## Smpd3 Sphingomyelin phosphodiesterase 3, Mus musculus

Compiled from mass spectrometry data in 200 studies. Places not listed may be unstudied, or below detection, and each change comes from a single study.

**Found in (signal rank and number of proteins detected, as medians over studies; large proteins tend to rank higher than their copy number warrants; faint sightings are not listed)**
• colon epithelium (Mus musculus with Citrobacter rodentium); #610 of 6300 (1 study)
• caudate putamen; #380 of 1500 (1 study)
• cultured hippocampal neurons; #800 of 4400 (1 study)
• colon epithelial cells; #1200 of 5800 (4 studies, 1100 to 1700)
• quadriceps muscle; #940 of 3100 (1 study)
• striatum; #1200 of 5100 (9 studies, middle half 880 to 1800)
• NSC-34 cells; #1400 of 6300 (1 study)
• primary neurons; #1700 of 9200 (1 study)
• small intestine epithelium; #1300 of 4900 (1 study)
• nucleus accumbens; #820 of 1900 (3 studies, 470 to 1600)
• intestinal epithelial cells; #1900 of 7300 (1 study)
• MIN6 cells; #2000 of 8300 (1 study)
• cortical neurons (Mus musculus with West Nile virus); #1600 of 4800 (1 study)
• colon; #2000 of 7500 (5 studies, 1500 to 6200)
• Paneth cells (Mus musculus with Salmonella enterica); #1600 of 4600 (1 study)
• dentate gyrus; #1400 of 3800 (2 studies, 1300 to 1600)
• Paneth cells; #1600 of 4600 (1 study)
• gastric epithelial cells; #1600 of 4400 (1 study)
• distal colon; #1900 of 6000 (1 study)
• intestinal crypts; #1500 of 3800 (2 studies, 970 to 2000)
• cortical neurons; #1700 of 4800 (8 studies, middle half 1600 to 1900)
• ileum; #2000 of 6100 (1 study)
• thalamus; #2500 of 8800 (1 study)
• colon (Mus musculus with Citrobacter rodentium); #1900 of 4700 (1 study)
• cerebral cortex; #2100 of 5600 (12 studies, middle half 1900 to 2300)
• hippocampus; #1900 of 4500 (36 studies, middle half 1500 to 2100)
• proximal colon; #2200 of 5900 (1 study)
• brain; #2100 of 5600 (37 studies, middle half 1700 to 2600)
• hippocampal neurons; #2500 of 7300 (2 studies, 2200 to 2800)
• prefrontal cortex; #2200 of 5600 (4 studies, 1700 to 2500)
• cortico-hippocampal neurons; #1900 of 3800 (1 study)
• intestine; #2800 of 7600 (3 studies, 2600 to 4800)
• cortex; #2400 of 5400 (2 studies, 2300 to 2500)
• MEF cells; #2300 of 5100 (1 study)
• corpus callosum; #2400 of 5100 (2 studies, 2300 to 2500)
• AML12 cells; #2100 of 4100 (3 studies, 1400 to 2600)
• jejunum; #3000 of 7600 (2 studies, 2300 to 3600)
• intestinal organoids; #2100 of 3600 (2 studies, 1800 to 2300)
• large intestine; #3000 of 7300 (1 study)
• saliva; #1900 of 2700 (1 study)
• lung fibroblasts; #3100 of 7100 (1 study)
• stomach; #3200 of 7700 (3 studies, 2300 to 3900)
• frontal cortex; #2700 of 5400 (2 studies, 2200 to 3200)
• retina; #3000 of 6100 (5 studies, 2700 to 4400)
• Hepa 1-6 cells; #2600 of 4500 (1 study)
• cerebellum; #3200 of 6200 (4 studies, 2000 to 4500)
• hypothalamus; #3300 of 6300 (5 studies, 2100 to 5000)
• hippocampal CA pyramidal cell layer; #2500 of 3800 (1 study)
• circle of Willis; #2700 of 4000 (1 study)
• iKras PDAC cells; #3300 of 5100 (1 study)
• small intestine; #3600 of 6000 (2 studies, 3400 to 3700)
• pancreatic cancer organoids; #3300 of 5100 (1 study)
• subcutaneous white adipose tissue; #3900 of 6900 (2 studies, 3700 to 4000)
• embryo head; #4000 of 7400 (1 study)
• liver; #4600 of 8100 (4 studies, 4300 to 6600)
• neuroblastoma tumor; #4600 of 8200 (2 studies, 3900 to 5300)
• sciatic nerve; #4300 of 7000 (3 studies, 3600 to 4800)
• cortical astrocytes; #4200 of 6500 (1 study)
• visceral adipose tissue; #5000 of 8700 (1 study)
• gonadal adipose tissue; #4300 of 6400 (1 study)
• hippocampal graft (Homo sapiens with Mus musculus); #4800 of 7600 (1 study)
• thoracic aorta; #5000 of 7900 (1 study)
• subcutaneous adipose tissue; #5400 of 8700 (1 study)

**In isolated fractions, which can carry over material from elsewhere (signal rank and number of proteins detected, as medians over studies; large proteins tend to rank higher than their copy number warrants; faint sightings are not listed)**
• cerebellum, synaptic membranes; #160 of 3000 (1 study)
• hippocampus, synaptic membranes; #200 of 2900 (1 study)
• prefrontal cortex, synaptic membranes; #220 of 3100 (1 study)
• striatum, synaptic membranes; #410 of 2700 (2 studies, 150 to 660)
• hippocampus, autophagic vesicles; #360 of 1800 (1 study)
• striatum synaptosomes, synaptosomes; #460 of 2500 (1 study)
• brown adipose tissue, mitochondria; #410 of 1500 (1 study)
• striatum, synaptosomes; #810 of 4300 (2 studies, 180 to 1400)
• frontal cortex, synaptosomes; #730 of 3100 (1 study)
• cerebral cortex, synaptoneurosomes; #1300 of 8600 (1 study)
• brain, membranes; #1000 of 4300 (2 studies, 980 to 1100)
• cerebral cortex, synaptosomes; #1300 of 6400 (2 studies, 890 to 1800)
• brain, synaptoneurosomes; #1100 of 4300 (1 study)
• cortical neuron neurites, neurites; #1200 of 4500 (1 study)
• hippocampus, synaptosomes; #1400 of 5000 (3 studies, 1000 to 1400)

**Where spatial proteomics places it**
• plasma membrane; cortical neurons, primary neurons, liver

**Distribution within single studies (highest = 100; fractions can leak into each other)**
• hippocampus 100, cerebral cortex 87, cerebellum 42
• brain 100, liver 19, kidney 13
• brain 100, large intestine 59, stomach 50, small intestine 43, down to lung 8
• paw skin 100, sciatic nerve 63, dorsal spinal cord 48, dorsal root ganglion 27
• frontal cortex 100, striatum 86, hippocampus 85, septum 67, down to cerebellum 21

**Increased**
• Hpb infection (day 14) vs naive, in mast cell ST2 cKO mice, in duodenum of adult MCPT5Cre x ST2f/f mast cell ST2 conditional knockout mice: 1.6x (n=4)
• CDAHFD vs regular chow, in liver of mice: 3.6x (n=6)
• CCl4 vs olive oil control, in liver of male C57BL/6 mice: 1.6x (n=3)
• hepatocyte Tsc1 knockout vs wild type, in livers of adult female mice after 24 h fasting: 1.5x (n=4)
• hepatocyte Tsc1 knockout with RagA GTP vs wild type, in livers of adult female mice after 24 h fasting: 3.8x (n=4)
• high-fat diet vs normal chow diet, in liver of mice: 2.5x (n=8)
• E15.5 vs E14, in neocortex lysate of CD-1 mice: 3.2x (n=3)
• P0 vs E17, in neocortex lysate of CD-1 mice: 1.9x (n=3)

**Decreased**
• NPLC0393 vs no NPLC0393, both with CCl4, in liver of male C57BL/6 mice: 1.5x (n=3)
• R6/2 vs non-carrier, both with astrocyte-targeted ZFP, in striatum of mice: quantified only in Astrocyte ZFP wild-type striatum (n=3)

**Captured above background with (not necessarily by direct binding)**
• astrocyte TurboID endfoot pull-down vs tdTomato control pull-down, both PBS-injected, in streptavidin pull-downs of biotinylated proteins from isolated cortical blood vessels of adult mice with astrocyte-specific AAV expression: 2.8x (n=3)

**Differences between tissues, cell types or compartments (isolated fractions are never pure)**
• brain capillary fraction vs whole brain lysate, in Mus musculus: 8.4x lower (n=4)
• isolated brain endothelial cells vs full brain tissue, in Mus musculus: quantified only in Full brain (n=4)
• cerebellum vs frontal cortex, in Mus musculus: 4.7x lower (n=8)
• cTECs vs mTECs, in Mus musculus: 1.7x lower (n=3)
• dorsal spinal cord vs dorsal root ganglia, in Mus musculus: 1.8x higher (n=6)
• kidney vs brain, in Mus musculus: 5x lower (n=2)
• kidney vs brain, in Mus musculus: 7.6x lower (n=2)
• liver vs brain, in Mus musculus: 5.3x lower (n=2)

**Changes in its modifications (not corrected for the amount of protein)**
• S173 phosphorylation (Q9JJY3): 32 °C vs 37 °C, both in 350 mOsm/l medium, in quiescent primary lung fibroblasts from mice, grown to confluence in culture: 1.4x higher (n=2)
• S208 phosphorylation (Q9JJY3): 450 mOsm/l medium vs 350 mOsm/l control, both at 37 °C, in quiescent primary lung fibroblasts from mice, grown to confluence in culture: 2x higher (n=2)
• S287 phosphorylation (Q9JJY3): pilocarpine-induced status epilepticus vs mock treatment, both 24 h after, diazepam given to both, in hippocampus of adult male C57BL/6N mice: 1.4x lower (n=4)
• S287 and/or S299 phosphorylation (Q9JJY3): 450 mOsm/l medium vs 350 mOsm/l control, both at 37 °C, in quiescent primary lung fibroblasts from mice, grown to confluence in culture: 1.3x higher (n=2)
• S292 phosphorylation (Q9JJY3): high KCl (56 mM, 5 min) vs low KCl (5.6 mM, 5 min), in cultured hippocampal neurons from mouse embryos (DIV21): 2.1x lower (n=4)
• S292 phosphorylation (Q9JJY3): 450 mOsm/l medium vs 350 mOsm/l control, both at 37 °C, in quiescent primary lung fibroblasts from mice, grown to confluence in culture: 1.5x higher (n=2)
• S292+S299 phosphorylation (Q9JJY3): TrkC D240A;D242A knock-in vs wild type, in cortex of 4-6 week-old mice: 1.4x higher (n=4)
• S292+S299 phosphorylation (Q9JJY3): TrkC D240A;D242A knock-in vs wild type, in hippocampus of 4-week-old mice: 1.6x higher (n=4)
• S294 phosphorylation (Q9JJY3): high KCl (56 mM, 5 min) vs low KCl (5.6 mM, 5 min), in cultured hippocampal neurons from mouse embryos (DIV21): 1.4x lower (n=4)
• S296 phosphorylation (Q9JJY3): 450 mOsm/l medium vs 350 mOsm/l control, both at 37 °C, in quiescent primary lung fibroblasts from mice, grown to confluence in culture: 1.4x higher (n=2)
• S309 phosphorylation (Q9JJY3): pilocarpine-induced status epilepticus vs mock treatment, both 4 h after, diazepam given to both, in hippocampus of adult male C57BL/6N mice: 2.1x lower (n=4)
• T272 phosphorylation (Q9JJY3): high KCl (56 mM, 5 min) vs low KCl (5.6 mM, 5 min), in cultured hippocampal neurons from mouse embryos (DIV21): 2.4x lower (n=4)
• T272 phosphorylation (Q9JJY3): pilocarpine-induced status epilepticus vs mock treatment, both 4 h after, diazepam given to both, in hippocampus of adult male C57BL/6N mice: 2.3x lower (n=4)
• T277 phosphorylation (Q9JJY3): high KCl (56 mM, 5 min) vs low KCl (5.6 mM, 5 min), in cultured hippocampal neurons from mouse embryos (DIV21): 1.9x lower (n=4)